TMEM161A Transmembrane protein 161A in Homo sapiens

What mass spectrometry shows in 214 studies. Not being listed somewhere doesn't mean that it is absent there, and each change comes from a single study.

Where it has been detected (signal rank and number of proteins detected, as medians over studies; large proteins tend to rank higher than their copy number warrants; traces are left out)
- D283 Med cells  #1600 of 9600 (1 study)
- MDA-MB-231-LM2 cells  #1900 of 5600 (1 study)
- SK-BR-3 cells  #2000 of 5600 (1 study)
- OV231 cells  #2400 of 7200 (1 study)
- OVCAR-3 cells  #2500 of 7300 (1 study)
- DKFZ-BT66 cells  #2300 of 5700 (1 study)
- adrenal gland  #2400 of 6300 (1 study)
- DKFZ-BT40 cells  #2400 of 5600 (1 study)
- T47D cells  #2500 of 5600 (1 study)
- QBI-293 cells  #2900 of 7000 (1 study)
- CD4+ T cells  #3200 of 7700 (1 study)
- jejunal enteroids  #3100 of 6700 (1 study)
- cultured adipocytes  #2900 of 6000 (1 study)
- cultured cancer cells  #3500 of 8300 (1 study)
- Huh7 cells (Homo sapiens with Severe acute respiratory syndrome coronavirus 2)  #3300 of 7600 (1 study)
- SUM159PT cells  #2800 of 5600 (2 studies, 2000 to 3700)
- Huh7 cells  #3300 of 7400 (5 studies, 2400 to 3400)
- BT-474 cells  #2900 of 5600 (1 study)
- Huh7 cells (Homo sapiens with MERS coronavirus)  #3200 of 6900 (1 study)
- MV4-11 cells  #3400 of 7400 (3 studies, 2600 to 6600)
- HT-29 cells  #2900 of 5600 (2 studies, 1800 to 4100)
- MCF-7 cells  #3400 of 7400 (9 studies, middle half 3000 to 4000)
- 293T cells (Homo sapiens with Severe acute respiratory syndrome coronavirus 2)  #3500 of 7600 (1 study)
- Ramos cells  #3300 of 6800 (1 study)
- 293T cells  #3500 of 7600 (1 study)
- NCI-H660 cells  #3900 of 9500 (1 study)
- PSN1 cells  #3800 of 8900 (1 study)
- induced pluripotent stem cells  #3600 of 7800 (5 studies, 2200 to 4800)
- HL-60 cells  #3000 of 5500 (2 studies, 2900 to 3100)
- H460 cells  #3400 of 6500 (1 study)
- NCI-H1975 cells  #3700 of 7900 (1 study)
- RKO cells  #3600 of 7300 (2 studies, 3200 to 4000)
- blood outgrowth endothelial cells  #3900 of 8300 (1 study)
- Caco-2 cells  #2800 of 4200 (1 study)
- PC-3 cells  #3700 of 7500 (5 studies, 1400 to 5100)
- PEO1 cells  #3400 of 6300 (1 study)
- hepatocytes  #3100 of 5100 (1 study)
- HCT-15 cells  #3200 of 5400 (1 study)
- prostate cancer cells  #4300 of 9600 (1 study)
- MIA PaCa-2 cells  #3600 of 6900 (2 studies, 3200 to 4100)
- colorectal cancer organoids  #3500 of 6400 (1 study)
- 22Rv1 cells  #3600 of 6700 (3 studies, 3100 to 3800)
- MDA-MB-231 cells  #4300 of 9300 (5 studies, 2000 to 6500)
- NCI-H2030 cells  #3700 of 6500 (2 studies, 3500 to 3800)
- LNCaP cells  #3600 of 6300 (5 studies, 2100 to 4100)
- HEK293T cells  #3700 of 6400 (14 studies, middle half 3100 to 3900)
- U1 cells (Homo sapiens with Human immunodeficiency virus 1)  #3700 of 6400 (1 study)
- OV81.2 cells  #3900 of 7200 (1 study)
- NCI-H929 cells  #4300 of 8500 (1 study)
- MEG-01 cells  #4000 of 7300 (2 studies, 3500 to 4400)
- A549 cells (Homo sapiens with Human adenovirus C serotype 5)  #3500 of 5600 (1 study)
- aortic endothelial cells  #4300 of 8600 (1 study)
- K562 cells  #4000 of 7200 (10 studies, middle half 2700 to 4400)
- patient-derived tumoroids  #3900 of 6600 (1 study)
- A375 cells  #3500 of 5500 (1 study)
- U-937 cells  #3800 of 6400 (3 studies, 3700 to 4800)
- cholangiocytes  #4200 of 7500 (1 study)
- A673 cells  #3900 of 6300 (1 study)
- brain endothelial cells  #4500 of 8500 (1 study)
- kidney endothelial cells  #4500 of 8500 (1 study)
- Jurkat cells  #4200 of 7500 (5 studies, 3200 to 6300)
- lung endothelial cells  #4500 of 8500 (1 study)
- MDA-MB-468 cells  #4000 of 6700 (3 studies, 1600 to 6200)
- iPSC-derived cardiomyocytes  #4000 of 6500 (3 studies, 3700 to 5600)
- SK-MEL-2 cells  #4400 of 8000 (1 study)
- HCT116 cells  #4100 of 6700 (13 studies, middle half 3500 to 4300)
- iPSC-derived endothelial cells  #4100 of 6700 (1 study)
- endothelial colony forming cells  #4600 of 8300 (1 study)
- MCF10A cells  #4100 of 6800 (4 studies, 1800 to 4600)
- liver sinusoidal endothelial cells  #4200 of 6800 (1 study)
- hepatic stellate cells  #4000 of 6400 (1 study)
- liver endothelial cells  #4600 of 8400 (1 study)
- A549 cells (Homo sapiens with Influenza B virus)  #3700 of 5300 (1 study)
- cardiac endothelial cells  #4700 of 8400 (1 study)
- MM6 cells  #3900 of 5900 (1 study)
- HEK293 cells  #4500 of 7700 (14 studies, middle half 4100 to 4800)
- OCI-Ly1 cells  #4500 of 7900 (1 study)
- KM12L4a cells  #3900 of 5600 (1 study)
- induced hepatocytes  #3900 of 5900 (1 study)
- HT-1080 cells  #4800 of 8500 (2 studies, 4500 to 5000)
- LS174T cells  #4000 of 6000 (1 study)
- HMy2.C1R cells  #4600 of 7700 (1 study)
- GP2d cells  #4100 of 6200 (1 study)
- A431 cells  #4700 of 8000 (2 studies, 4300 to 5100)
- MM.1S cells  #4000 of 5900 (3 studies, 2900 to 4300)
- Kasumi-1 cells  #4100 of 5900 (1 study)
- embryonic stem cells  #4500 of 7100 (2 studies, 4300 to 4700)
- hTERT RPE-1 cells  #4500 of 7100 (1 study)
- gastric cancer cell lines  #4600 of 7500 (1 study)
- BLM cells  #4700 of 7700 (1 study)
- SaOS-2 cells  #4500 of 7000 (1 study)
- HEK293 Flp-In cells  #4900 of 8400 (1 study)
- KYSE-270 cells  #4900 of 8300 (1 study)
- SK-MEL-147 cells  #4800 of 8000 (1 study)
- SH-SY5Y cells  #5000 of 8400 (1 study)
- RPMI-8226 cells  #4300 of 6200 (2 studies, 3300 to 5200)
- LPS141 cells  #4900 of 8200 (1 study)
- SW1463 cells  #5100 of 8600 (1 study)
- LS1034 cells  #4900 of 7900 (1 study)
- SW620 cells  #4900 of 7900 (1 study)
- SW480 cells  #5000 of 8200 (2 studies, 4500 to 5600)
- HAP1 cells  #4800 of 7100 (7 studies, 3000 to 4900)
- BE(2)-C cells  #4900 of 7400 (1 study)
- JJN-3 cells  #5200 of 8400 (1 study)
- MFM223 and MDA-MB-231 cells  #4700 of 6900 (1 study)
- hESC-derived organoids  #4800 of 7200 (1 study)
- pancreatic tumor  #5100 of 7600 (1 study)
- A549 cells  #5000 of 7400 (4 studies, 4400 to 5100)
- BT-20 cells  #5300 of 8100 (1 study)
- HepG2 cells  #5400 of 8300 (2 studies, 5100 to 5700)
- HaCaT cells  #5400 of 8400 (1 study)
- MCF7 and T47D cells  #5100 of 7400 (1 study)
- HUVEC  #5700 of 8900 (2 studies, 4900 to 6500)
- SK-N-BE(2) cells  #5200 of 7600 (1 study)
- LS180 cells  #6300 of 11000 (1 study)
- SNU-C5 cells  #5400 of 8000 (1 study)
- SNU-C5 cells (Homo sapiens with Escherichia coli)  #5900 of 9100 (1 study)
- mobilized peripheral blood CD34+ cells  #5600 of 8300 (1 study)
- A549 cells (Homo sapiens with Influenza A virus)  #5800 of 8800 (2 studies, 5500 to 6200)
- DLD-1 cells  #6000 of 9300 (2 studies, 5400 to 6600)
- kidney tubular epithelial cells  #6100 of 9200 (1 study)
- T-REx-293 cells  #6100 of 8900 (1 study)

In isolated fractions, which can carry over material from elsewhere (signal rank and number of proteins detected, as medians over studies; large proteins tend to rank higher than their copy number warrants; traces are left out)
- HEK293T cells, REEP5-positive ER membrane vesicles  #810 of 3700 (1 study)
- glioblastoma cells, mitochondria-associated membranes  #1200 of 7500 (1 study)
- SHEP21N cells, membranes  #920 of 3200 (1 study)
- HCT116 cells, nucleus  #1300 of 4700 (1 study)

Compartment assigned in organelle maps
- endoplasmic reticulum  MRC-5 cells, fibroblasts, HEK293 cells
- endoplasmic reticulum membrane  HEK293 cells
- endoplasmic reticulum, including peroxisome  HCC827 cells

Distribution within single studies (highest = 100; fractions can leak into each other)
- HCC1187 cells 100, SK-BR-3 cells 79, MCF7 cells 78, LCC2 cells 74, down to HCC1937 cells 52
- hepatocytes 100, hepatic stellate cells 54, liver sinusoidal endothelial cells 42, Kupffer cells 5
- HL-60 cells 100, MM6 cells 51, U-937 cells 51, MM1 cells 48, down to NB4 cells 9
- ALL-PO cells 100, PEER cells 91, A3 cells 86, BE-13 cells 82, down to COG-LL-402h cells 37
- PNT2 cells membranes 100, Caco-2 cells membranes 46, SK-BR-3 cells membranes 36
- induced pluripotent stem cells 100, iPSC-derived endothelial cells 45, HUVEC 32
- HEK293T cells 100, Jurkat cells 80, CAL-33 cells 62, SK-N-AS cells 44
- K562 cells 100, Jurkat cells 89, NCI-H1975 cells 75, NCI-H2030 cells 70, down to MCF7 cells 33
- fractions of HEK293T cells: REEP5-positive ER membrane vesicles 100, microsomes 18, whole 13
- fractions of MDA-MB-231 cells: motile vesicles 100, blebbisomes 72, large extracellular vesicles 33, small extracellular vesicles 31

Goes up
- human 22Rv1 prostate cancer cells vs human RWPE-1 benign prostate epithelial cells | 22Rv1 prostate cancer cells vs benign RWPE-1 cells, both in MEM | 2.3-fold (n=3)
- human A375 melanoma cells | riboflavin-deficient vs 1 µM riboflavin medium, 144 h | 1.7-fold (n=5)
- cultured human cells | covalent PIN1 inhibitor CL41 vs DMSO | 1.5-fold (n=2)
- human HEK cells with inducible His-tagged AFG3L2 | doxycycline-induced wild-type AFG3L2 vs uninduced (DMSO) | 1.7-fold (n=5)
- human HEK293T cells | ATP5PD knockout vs wild type | 2-fold (n=3)
- human HT-1080 fibrosarcoma cells | RSL3 vs vehicle (DMSO) | 1.3-fold (n=3)
- proliferative early-passage human IMR90 lung fibroblasts | Inflachromene (5 days) vs untreated | 1.5-fold (n=3)
- human induced pluripotent stem cells 201B7 vs human dermal fibroblasts HDF1388 in culture | iPSC 201B7 vs parental dermal fibroblasts | 1.6-fold (n=3)
- human Ff-I01 iPSCs differentiated into hepatocyte-like cells in 2D culture | day 4 of differentiation vs day 0 iPSCs | 2.9-fold (n=2)
- human Ff-I01 iPSCs differentiated into hepatocyte-like cells in 2D culture | day 7 of differentiation vs day 0 iPSCs | 2.8-fold (n=3)
- human Ff-I01 iPSCs differentiated into hepatocyte-like cells in 2D culture | day 9 of differentiation vs day 0 iPSCs | 2.4-fold (n=3)
- human Ff-I01 iPSCs differentiated into hepatocyte-like cells in 2D culture | day 11 of differentiation vs day 0 iPSCs | 2.1-fold (n=3)
- human Ff-I01 iPSCs differentiated into hepatocyte-like cells in 2D culture | day 13 of differentiation vs day 0 iPSCs | 2-fold (n=3)
- lysosomes isolated by Lyso-IP from human K562 CRISPRi cells (total lysosomal extract) | ATP6V1E1 knockdown vs non-targeting control | 1.6-fold (n=3)
- immortalized human KM155C25 skeletal muscle satellite cells | differentiation day 3 (72 h) vs proliferating myoblasts (day -1) | 1.4-fold (n=3)
- immortalized human KM155C25 skeletal muscle satellite cells | differentiation day 4 (96 h) vs proliferating myoblasts (day -1) | 1.4-fold (n=3)
- human LNCaP prostate cancer cells vs human RWPE-1 benign prostate epithelial cells | LNCaP prostate cancer cells vs benign RWPE-1 cells, both in MEM | 1.7-fold (n=3)
- human PaTu-8988T pancreatic cancer cells | 5 uM brequinar (24 h) vs DMSO | 1.3-fold (n=3)
- human PC3 prostate cancer cells vs human RWPE-1 benign prostate epithelial cells | PC3 prostate cancer cells vs benign RWPE-1 cells, both in MEM | 1.8-fold (n=3)
- human UM-Chor1 chordoma cells expressing Cas9 | TBXT-inhibiting DARPin D4 vs control DARPin E3_5, both with non-targeting sgRNA | 1.7-fold (n=3)

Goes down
- human CHLA-10 Ewing sarcoma cells with doxycycline-inducible EWSR1-FLI1 shRNA | doxycycline-induced EWSR1-FLI1 knockdown vs untreated | 1.6-fold (n=3)
- cultured human dermal microvascular endothelial cells from foreskin | 100 µM vemurafenib vs DMSO control (1 h) | 1.3-fold (n=3)
- human HEK293 cells | AOX expression in COX6B1 knockout vs COX6B1 knockout | 1.6-fold (n=3)
- human HEK293T cells | HBO1 overexpression vs empty vector | quantified only in vector control (n=3)
- human HEK293T cells | chronic heat stress 39 °C for 1 day vs 37 °C, wild type | 2-fold (n=3)
- human HEK293T cells | chronic heat stress 39 °C for 1 day vs 37 °C, Hsp90α knockout | 2.2-fold (n=3)
- human HEK293T cells | chronic heat stress 39 °C for 4 days vs 37 °C, Hsp90α knockout | 2.2-fold (n=3)
- human HEK293T cells | chronic heat stress 39 °C for 1 day vs 37 °C, Hsp90β knockout | 2-fold (n=3)
- human HEK293T cells | chronic heat stress 39 °C for 4 days vs 37 °C, Hsp90β knockout | 1.7-fold (n=3)
- human HEK293T cells | NDUFB10 knockout vs wild type | 1.8-fold (n=3)
- induced hepatocytes differentiated from human iPSCs in culture vs human induced pluripotent stem cells | induced hepatocytes vs iPSCs, both control | 2.7-fold (n=5)
- H9 human embryonic stem cells differentiating into induced neurons by NGN2 induction | day 4 vs day 0 of neuronal differentiation | 1.5-fold (n=2)
- H9 human embryonic stem cells differentiating into induced neurons by NGN2 induction | day 6 vs day 0 of neuronal differentiation | 1.9-fold (n=2)
- H9 human embryonic stem cells differentiating into induced neurons by NGN2 induction | day 8 vs day 0 of neuronal differentiation | 2-fold (n=2)
- H9 human embryonic stem cells differentiating into induced neurons by NGN2 induction | day 10 vs day 0 of neuronal differentiation | 2.3-fold (n=2)
- H9 human embryonic stem cells differentiating into induced neurons by NGN2 induction | day 12 vs day 0 of neuronal differentiation | 2.5-fold (n=2)
- human iPSC-derived cells carrying doxycycline-inducible NGN2, cultured feeder-free | day 7 of neuronal induction vs undifferentiated iPSCs | 3-fold (n=3)
- human iPSC-derived cells carrying doxycycline-inducible NGN2, cultured feeder-free | day 14 of neuronal induction vs undifferentiated iPSCs | 2.2-fold (n=3)
- human iPSC-derived endothelial cells vs human induced pluripotent stem cells | iPSC-derived endothelial cells (day 21) vs undifferentiated iPSCs | 2.1-fold (n=3)
- human K562 cells with SNORD98 gene inactivated | PMA vs untreated, in SNORD98-inactivated cells | 1.5-fold (n=4)
- human K562 cells with SNORD91A gene inactivated | PMA vs untreated, in SNORD91A-inactivated cells | 1.7-fold (n=4)
- human K562 leukemia cells | CDS2 knockout vs control sgRNA | 1.7-fold (n=4)
- human LNCaP cells | compound T (48 h) vs DMSO | 2.4-fold (n=3)
- human LUHMES cells differentiated towards neurons in culture | day 15 of differentiation vs day 0, wild type | 2.2-fold (n=3)
- human MCF10A cells | TGF-β1 (10 days) vs untreated | 1.4-fold (n=2)
- human MCF7 breast cancer cells | long-term estrogen-deprived (LTED) vs parental, both serum-starved and unstimulated | 3.3-fold (n=3)
- human MCF7 breast cancer cells | long-term estrogen-deprived (LTED) cells in their own estrogen-free medium vs parental cells in normal medium | 5.3-fold (n=3)
- human NCI-H660 cells | compound T (48 h) vs DMSO | 1.5-fold (n=3)
- human OMM2.5 uveal melanoma cells expressing Cas9 with a doxycycline-inducible CDS2 sgRNA | doxycycline-induced CDS2 knockout vs DMSO vehicle | 1.4-fold (n=3)
- human PC3 cells | compound T (48 h) vs DMSO | 7.1-fold (n=3)
- human PC-3 prostate cancer cells | β-boswellic acid (50 µM, 48 h) vs untreated | 2-fold (n=3)
- primary human hepatocytes in culture | diclofenac (6 h) vs untreated | 2.3-fold (n=3)
- human RC-K8 lymphoma cell clones | ZNF217 knockout vs wild type | 1.5-fold (n=4)
- in vitro differentiated human SGBS adipocytes | 10 µM TBBPA vs DMSO (4 days) | 2.6-fold (n=4)
- in vitro differentiated human SGBS adipocytes | 10 µM TBBPA vs DMSO (8 days) | quantified only in DMSO 8 days (n=4)
- in vitro differentiated human SGBS adipocytes | 10 µM TCBPA vs DMSO (8 days) | 2.3-fold (n=4)
- human SW620 colorectal adenocarcinoma cells vs human SW480 colorectal adenocarcinoma cells | SW620 vs SW480 cells | 1.4-fold (n=3)

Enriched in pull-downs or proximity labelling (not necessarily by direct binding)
- neutravidin pull-downs of clicked probe-labeled proteins from human epithelial cancer cells | x-alk-IAA probe with UV vs DMSO vehicle | quantified only in x-alk-IAA UV (n=4)
- neutravidin pull-downs of clicked probe-labeled proteins from human epithelial cancer cells | x-alk-IAA probe with UV vs without UV | 3.5-fold (n=4)
- anti-FLAG pull-downs from human HaCaT keratinocytes expressing FLAG-tagged dengue virus envelope protein | wild-type envelope pull-down vs control pull-down | 3.8-fold (n=3)
- anti-FLAG pull-downs from human Flp-In T-REx HEK293 cells inducibly expressing V5-FLAG-tagged GCase or empty vector | wild-type GCase pull-down vs empty vector control | 4.7-fold (n=2)
- anti-FLAG pull-downs from human Flp-In T-REx HEK293 cells inducibly expressing V5-FLAG-tagged GCase or empty vector | E326K GCase pull-down vs empty vector control | 4.7-fold (n=2)
- anti-FLAG pull-downs from human Flp-In T-REx HEK293 cells inducibly expressing V5-FLAG-tagged GCase or empty vector | L444P GCase pull-down vs empty vector control | 3.9-fold (n=2)
- Strep-Tactin pull-downs from human HEK293 Jump-In cells expressing Strep-HA tagged bait | SLC6A8 wild-type pull-down vs GFP alone | quantified only in SLC6A8 WT (n=2)
- StrepTactin pull-downs from doxycycline-induced human HEK 293 cells overexpressing a Strep-HA-tagged bait | SLC4A2 pull-down vs GFP alone | quantified only in SLC4A2 (n=2)
- probe-labelled, click-enriched proteins from human HEK293T cells overexpressing ZDHHC15 | ZDHHC15(Y184G) vs wild-type ZDHHC15, both labelled with 20-cPr probe | quantified only in Y184G mutant (n=4)
- probe-labelled, click-enriched proteins from human HEK293T cells overexpressing ZDHHC20 | ZDHHC20(Y181G) vs wild-type ZDHHC20, both labelled with 18-Bz probe | quantified only in Y181G mutant (n=4)
- GFP-Trap pull-downs from human HEK293T cells transiently expressing split-Venus constructs | ARL6IP1 homodimer (V1-ARL6IP1/V2-ARL6IP1) pull-down vs Venus control | 3-fold (n=3)
- GFP-Trap pull-downs from human HEK293T cells transiently expressing split-Venus constructs | ARL6IP1-FAM134B heterodimer (V1-ARL6IP1/V2-FAM134B) pull-down vs Venus control | 9.4-fold (n=3)
- anti-GFP pull-downs from human HEK293T cells transiently expressing split-Venus fragments | FAM134C homodimer pull-down vs Venus fragments alone | quantified only in FAM134C homodimer (n=3)
- streptavidin pull-downs of biotinylated proteins from human HEK293T cells transiently expressing APEX2 fusion proteins | GPER1-APEX2 with estradiol vs APEX2-NES control | 2.7-fold (n=3)
- anti-FLAG pull-downs from mitochondria of human HEK293T cells | TOMM22-FLAG pull-down vs empty vector pull-down, both after tBu-PhoX crosslinking | 3.2-fold (n=5)
- human HEK293T cells expressing EMC3-mScarlet epitope-tag constructs | ER-tag anti-HA IP vs control-tag IP | quantified only in ER IP (n=3)
- streptavidin pull-downs of biotinylated proteins from human HEK293 T-REx cells expressing miniTurboID-V5 | PRICKLE2 miniTurboID vs miniTurboID alone | 3.3-fold (n=5)
- streptavidin pull-downs of biotinylated proteins from human HEK293 T-REx cells expressing miniTurboID-V5 | PRICKLE3 miniTurboID vs miniTurboID alone | 4-fold (n=5)
- anti-FLAG pull-downs from human Huh7 cells expressing FLAG-tagged dengue virus envelope protein | E273T envelope pull-down vs control pull-down | 8.7-fold (n=3)
- GFP-Trap pull-downs from lentivirally transduced human HUVECs | mEGFP-SEC22B pull-down vs mEGFP alone pull-down | quantified only in SEC22B-GFP (n=3)
- StcE E447D mucin pull-downs from human K562 leukemia cell lysate vs human K562 leukemia cell lysate | StcE E447D pull-down vs unenriched lysate | 26-fold (n=3)
- primary high-grade serous ovarian cancer cells derived from patient ascites and cultured ex vivo | 3D spheres enriched for cancer stem cells vs adherent 2D culture | 2-fold (n=10)
- anti-HA pull-downs from human SH-SY5Y cells stably expressing HA-FLAG-tagged proteins | HA-FLAG-CCNF pull-down vs HA-FLAG-TBC1D7 pull-down | quantified only in CCNF bait (n=3)
- BioID proximity-labelled proteins from human T-REx HEK293 cells | NS2B BioID vs negative control | 15-fold (n=4)
- BioID proximity-labelled proteins from human T-REx HEK293 cells | NS4A BioID vs negative control | 18-fold (n=4)
- anti-GFP pull-downs from human U2OS cells | GFP-FAM134B pull-down vs GFP alone | quantified only in FAM134B DMSO (n=3)

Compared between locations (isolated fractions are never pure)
- Homo sapiens | primary adipocytes vs stromal vascular fraction | 1.8-fold higher (n=7)
- Homo sapiens CD4+ T cells | membrane/organelle fraction vs cytosol, resting cells | 3.1-fold higher (n=3)
- human HEK293T cells expressing cleavable epitope-tagged REEP5 | microsomes vs cell lysate | 1.3-fold higher (n=3)
- Homo sapiens | HUVECs vs iPSCs | 3.1-fold lower (n=3)
- Homo sapiens | hiPS cells vs HEK293 cells, both carrying inducible KRAB-dCas9 | 3.2-fold lower (n=3)
- extracellular vesicles from human MDA-MB-231 breast cancer cells | MoVes vs small EVs | 3.3-fold higher (n=3)
- human neural stem cells | nucleus vs cytosol | 1.6-fold higher (n=4)